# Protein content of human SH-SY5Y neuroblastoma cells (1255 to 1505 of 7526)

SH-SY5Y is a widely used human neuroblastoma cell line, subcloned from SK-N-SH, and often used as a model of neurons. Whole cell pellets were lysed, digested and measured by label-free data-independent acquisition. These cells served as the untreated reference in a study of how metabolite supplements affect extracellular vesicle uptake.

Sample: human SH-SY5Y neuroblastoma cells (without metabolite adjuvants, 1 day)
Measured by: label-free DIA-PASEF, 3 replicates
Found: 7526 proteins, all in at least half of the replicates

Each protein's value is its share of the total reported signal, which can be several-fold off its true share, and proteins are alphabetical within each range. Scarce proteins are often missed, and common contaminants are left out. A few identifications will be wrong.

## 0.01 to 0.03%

| symbol | accession |
| --- | --- |
| ABCE1 | P61221 |
| ACOT13 | Q9NPJ3 |
| ACTN3 | Q08043 |
| ADD1 | P35611 |
| ADNP | Q9H2P0 |
| ADRM1 | Q16186 |
| AFG3L2 | Q9Y4W6 |
| AIMP1 | Q12904 |
| AIP | O00170 |
| ANP32E | Q9BTT0 |
| ANXA4 | P09525 |
| ANXA7 | P20073 |
| ARL2 | P36404 |
| ARL6IP1 | Q15041 |
| ARPP19 | P56211 |
| ASAH1 | Q13510 |
| ASNS | P08243 |
| ATP1A2 | P50993 |
| ATP6V0A1 | Q93050 |
| ATP6V1E1 | P36543 |
| ATP6V1G1 | O75348 |
| BCL7B | Q9BQE9 |
| BLM | P54132 |
| BRIX1 | Q8TDN6 |
| BROX | Q5VW32 |
| C11orf96 | Q7Z7L8 |
| CAPN1 | P07384 |
| CAPN2 | P17655 |
| CCDC47 | Q96A33 |
| CD47 | Q08722 |
| CDK5 | Q00535 |
| CEBPZ | Q03701 |
| CFDP1 | Q9UEE9 |
| CHD8 | Q9HCK8 |
| CISD2 | Q8N5K1 |
| CKAP5 | Q14008 |
| CKMT2 | P17540 |
| CLNS1A | P54105 |
| COPG2 | Q9UBF2 |
| COPS3 | Q9UNS2 |
| CRIP2 | P52943 |
| CSDE1 | O75534 |
| CSRP1 | P21291 |
| CSTF2 | P33240 |
| CTCF | P49711 |
| CTNNBL1 | Q8WYA6 |
| CYFIP2 | Q96F07 |
| DAP3 | P51398 |
| DBI | P07108 |
| DBNL | Q9UJU6 |
| DDC | P20711 |
| DDX19A | Q9NUU7 |
| DDX19B | Q9UMR2 |
| DDX23 | Q9BUQ8 |
| DDX27 | Q96GQ7 |
| DDX39A | O00148 |
| DDX46 | Q7L014 |
| DECR1 | Q16698 |
| DENR | O43583 |
| DHCR7 | Q9UBM7 |
| DIABLO | Q9NR28 |
| DNPH1 | O43598 |
| DPP3 | Q9NY33 |
| DTD1 | Q8TEA8 |
| EEF1E1 | O43324 |
| EIF2AK2 | P19525 |
| EIF2S2 | P20042 |
| EIF3M | Q7L2H7 |
| EIF4B | P23588 |
| EIF4G2 | P78344 |
| EMILIN1 | Q9Y6C2 |
| ENY2 | Q9NPA8 |
| ERCC3 | P19447 |
| ERGIC1 | Q969X5 |
| ERLIN2 | O94905 |
| EXOSC2 | Q13868 |
| EXOSC6 | Q5RKV6 |
| FAF2 | Q96CS3 |
| FAM98B | Q52LJ0 |
| FANCI | Q9NVI1 |
| FARSA | Q9Y285 |
| FARSB | Q9NSD9 |
| FLOT1 | O75955 |
| GADD45GIP1 | Q8TAE8 |
| GLB1 | P16278 |
| GNA13 | Q14344 |
| GNAO1 | P09471 |
| GNS | P15586 |
| GRHPR | Q9UBQ7 |
| GRPEL1 | Q9HAV7 |
| GSN | P06396 |
| GSS | P48637 |
| GSTK1 | Q9Y2Q3 |
| GSTM3 | P21266 |
| GTF2F2 | P13984 |
| GTF3C1 | Q12789 |
| HEATR1 | Q9H583 |
| HIBCH | Q6NVY1 |
| HM13 | Q8TCT9 |
| HMGN1 | P05114 |
| HSD17B12 | Q53GQ0 |
| HSDL1 | Q3SXM5 |
| HSPBP1 | Q9NZL4 |
| IGF2BP1 | Q9NZI8 |
| IK | Q13123 |
| IPO4 | Q8TEX9 |
| IQGAP2 | Q13576 |
| IRGQ | Q8WZA9 |
| ITGA2 | P17301 |
| KDM1A | O60341 |
| KLC4 | Q9NSK0 |
| KTN1 | Q86UP2 |
| LAMTOR1 | Q6IAA8 |
| LARP1 | Q6PKG0 |
| LARS2 | Q15031 |
| LIMA1 | Q9UHB6 |
| LSM3 | P62310 |
| LTA4H | P09960 |
| MAOA | P21397 |
| MAP2 | P11137 |
| MCCC2 | Q9HCC0 |
| MESD | Q14696 |
| MFAP1 | P55081 |
| MGST2 | Q99735 |
| MKI67 | P46013 |
| MPST | P25325 |
| MRPL11 | Q9Y3B7 |
| MRPL13 | Q9BYD1 |
| MRPL24 | Q96A35 |
| MRPL27 | Q9P0M9 |
| MRPL37 | Q9BZE1 |
| MRPL39 | Q9NYK5 |
| MRPL40 | Q9NQ50 |
| MRPS16 | Q9Y3D3 |
| MRPS27 | Q92552 |
| MRPS28 | Q9Y2Q9 |
| MRPS34 | P82930 |
| MTAP | Q13126 |
| MTX2 | O75431 |
| NAA15 | Q9BXJ9 |
| NANS | Q9NR45 |
| NARS2 | Q96I59 |
| NDUFB9 | Q9Y6M9 |
| NENF | Q9UMX5 |
| NIFK | Q9BYG3 |
| NOP10 | Q9NPE3 |
| NPC2 | P61916 |
| NSFL1C | Q9UNZ2 |
| NUCB1 | Q02818 |
| NUP107 | P57740 |
| NUP133 | Q8WUM0 |
| NUP155 | O75694 |
| NUP160 | Q12769 |
| NUP210 | Q8TEM1 |
| NUP214 | P35658 |
| NUP54 | Q7Z3B4 |
| PAIP1 | Q9H074 |
| PAK1 | Q13153 |
| PAK2 | Q13177 |
| PDCD4 | Q53EL6 |
| PDCD6IP | Q8WUM4 |
| PGM3 | O95394 |
| PHYHIP | Q92561 |
| PIN4 | Q9Y237 |
| PLGRKT | Q9HBL7 |
| PLS3 | P13797 |
| PMVK | Q15126 |
| PNP | P00491 |
| POGZ | Q7Z3K3 |
| POLR2E | P19388 |
| PPP3CB | P16298 |
| PPP3CC | P48454 |
| PRKAR2B | P31323 |
| PRPSAP1 | Q14558 |
| PTPRD | P23468 |
| PTPRS | Q13332 |
| PTRH2 | Q9Y3E5 |
| PYCR2 | Q96C36 |
| PYGB | P11216 |
| RAB3B | P20337 |
| RAD21 | O60216 |
| RAD50 | Q92878 |
| RALA | P11233 |
| RANBP2 | P49792 |
| RBM12 | Q9NTZ6 |
| RECQL | P46063 |
| RHOT2 | Q8IXI1 |
| RNMT | O43148 |
| RPA3 | P35244 |
| RPF2 | Q9H7B2 |
| RRM1 | P23921 |
| SAE1 | Q9UBE0 |
| SART1 | O43290 |
| SART3 | Q15020 |
| SCAF4 | O95104 |
| SCAMP3 | O14828 |
| SEC24C | P53992 |
| SGPL1 | O95470 |
| SH3BGRL | O75368 |
| SH3PXD2B | A1X283 |
| SLC25A10 | Q9UBX3 |
| SLC25A22 | Q9H936 |
| SMARCA1 | P28370 |
| SMARCD1 | Q96GM5 |
| SNRPC | P09234 |
| SRPRB | Q9Y5M8 |
| SRSF4 | Q08170 |
| STT3B | Q8TCJ2 |
| STXBP1 | P61764 |
| SUCLG1 | P53597 |
| SUGT1 | Q9Y2Z0 |
| SUMF2 | Q8NBJ7 |
| SURF1 | Q15526 |
| SYNPO2 | Q9UMS6 |
| TAGLN3 | Q9UI15 |
| TIMM10 | P62072 |
| TIMM23 | O14925 |
| TIPRL | O75663 |
| TMED7 | Q9Y3B3 |
| TMEM109 | Q9BVC6 |
| TMOD1 | P28289 |
| TMX3 | Q96JJ7 |
| TOR1AIP1 | Q5JTV8 |
| TSR1 | Q2NL82 |
| TXNL4A | P83876 |
| UBAP2L | Q14157 |
| UBE2E1 | P51965 |
| UBLCP1 | Q8WVY7 |
| UBQLN4 | Q9NRR5 |
| UBXN1 | Q04323 |
| UFM1 | P61960 |
| UMPS | P11172 |
| UPF1 | Q92900 |
| UQCR10 | Q9UDW1 |
| UQCRQ | O14949 |
| USP11 | P51784 |
| USP39 | Q53GS9 |
| USP7 | Q93009 |
| UTP18 | Q9Y5J1 |
| UTP4 | Q969X6 |
| VAPB | O95292 |
| VPS25 | Q9BRG1 |
| VRK1 | Q99986 |
| VTA1 | Q9NP79 |
| WBP11 | Q9Y2W2 |
| WDR12 | Q9GZL7 |
| WDR5 | P61964 |
| WDR75 | Q8IWA0 |
| WDR77 | Q9BQA1 |
| YLPM1 | P49750 |
| YTHDF1 | Q9BYJ9 |